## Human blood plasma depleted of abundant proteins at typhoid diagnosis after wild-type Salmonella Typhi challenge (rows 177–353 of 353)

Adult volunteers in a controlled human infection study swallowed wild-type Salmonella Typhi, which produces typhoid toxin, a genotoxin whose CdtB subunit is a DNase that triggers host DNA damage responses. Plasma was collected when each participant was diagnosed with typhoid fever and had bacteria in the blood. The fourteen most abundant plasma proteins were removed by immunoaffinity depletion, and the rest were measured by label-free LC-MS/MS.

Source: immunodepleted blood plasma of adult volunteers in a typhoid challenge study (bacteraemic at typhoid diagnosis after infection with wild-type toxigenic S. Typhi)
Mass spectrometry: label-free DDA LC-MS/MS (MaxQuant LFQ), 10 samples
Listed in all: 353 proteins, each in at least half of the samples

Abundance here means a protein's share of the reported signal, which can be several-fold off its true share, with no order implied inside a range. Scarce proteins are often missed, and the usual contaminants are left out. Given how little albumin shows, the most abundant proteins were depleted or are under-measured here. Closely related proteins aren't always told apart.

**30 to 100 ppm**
ADAMTS13
ALDOA
ANPEP
APOF
BLMH
C2CD3
COL6A3
CRISP3
CSF1R
CTBS
CTSD
DPP4
ENPP2
FCGR3B
FLNA
HSPA5
HSPG2
ICAM1
ICAM2
IGF2
IGHG1
IGLC3/IGLC2/IGLC6/…
JUP
LCAT
LCN2
LDHB
LILRA3
LTF
MAN1A1
MCAM
NCAM1
NRP1
PCOLCE
TLN1
TNC
VCL
VNN1

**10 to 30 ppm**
ABI3BP
ADA2
ALCAM
ALDOB
ANXA2/ANXA2P2
AOC3
APOL1
ARG1
BLVRB
BST1
CACNA2D1
CD93
CDH1
CDH13
CNTN1
COL18A1
COL6A1
COLEC10
COLEC11
DPEP2
DSG2
ENO1
FBN1
GLIPR2
GSR
HLA-C
HSP90B1
HSPA8/HSPA2
IGFBP2
IGFBP4
IGFBP6
IGHA1
IGHG3
JCHAIN
KIT
LAMB1
LAMP2
LRP1
LYVE1
MINPP1
MMP2
MMRN2
MRC1
OAF
OLFM1
PCSK9
PDIA3
PEBP4
PFN1
PKM
PLTP
PRG2
PROCR
PTPRG
PVR
RARRES2
RNASE1
RNASE4
SAA1
SERPINA1
SLC3A2
SOD3
SPARC
SPARCL1
TFRC
THBS4
TIMP1
TKT
TMSB4X
TPI1
TPM4
UBC/UBB/RPS27A

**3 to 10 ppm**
ACE
ACTN1
ADAMTSL4
ADGRF5
AGA
ALAD
AMY2A
CALR
CCL14
CFHR3
CFL1
CST6
CTSB
CTSS
CTSZ
EXTL2
FABP5
FGFR1
FUCA2
GGCT
GOT1
H6PD
HBD
HSPA1B/HSPA1A
HSPB1
IGF2R
IGFBP5
IGFBP7
IL6ST
MARCO
MEGF8
MMRN1
MPO
MYH9
NAGLU
NID1
PARK7
PGK1
PGLYRP1
PKP1
PLA2G7
PNP
POSTN
PPIA
PRDX6
PTPRF
ROBO4
SELENBP1
SSC5D
TAGLN2
TUBA1B/TUBA1A/TUBA1C/…
TXN

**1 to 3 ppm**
CDH2
FSTL1
FUCA1
H4C1
INHBC
LMAN2
MDH1
NOTCH1
PLXDC2
POF1B
PSMA7/PSMA8
SOD2
TIE1
TIMP2
TPM3
TUBB2B/TUBB2A